# CL 18:1_16:0_18:1_18:1

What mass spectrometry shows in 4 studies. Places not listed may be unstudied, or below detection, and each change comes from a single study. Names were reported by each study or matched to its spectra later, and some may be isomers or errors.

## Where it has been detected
A549 cells (Homo sapiens) — 1 study
LS174T cells (Homo sapiens) — 1 study
A375 cells (Homo sapiens) — 1 study
RCC4 cells (Homo sapiens) — 1 study
bone marrow-derived macrophages (Mus musculus) — 1 study

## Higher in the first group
vemurafenib-resistant vs parental [human A375 melanoma cells]: 3.9-fold (n=4)

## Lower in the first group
LPS plus IFNγ vs untreated [bone marrow-derived macrophages from mice]: 3.8-fold (n=4)